== Dmel\CG11200 (Carbonyl reductase, isoform A), Drosophila melanogaster ==

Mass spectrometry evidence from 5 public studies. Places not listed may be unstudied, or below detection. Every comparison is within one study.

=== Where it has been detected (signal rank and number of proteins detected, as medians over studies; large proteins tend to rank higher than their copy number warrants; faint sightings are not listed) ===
head [no. 1900 of 5100 (2 studies, 1700 to 2000)]
prepupa [no. 3200 of 6900 (1 study)]

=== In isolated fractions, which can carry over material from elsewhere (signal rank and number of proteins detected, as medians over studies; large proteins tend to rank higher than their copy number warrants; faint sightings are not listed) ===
L2-4 cells, soluble nuclear extract [no. 1100 of 3800 (1 study)]

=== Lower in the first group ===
salm knockdown vs wild type, in indirect flight muscles of adult Drosophila melanogaster: 1.6-fold (n=2)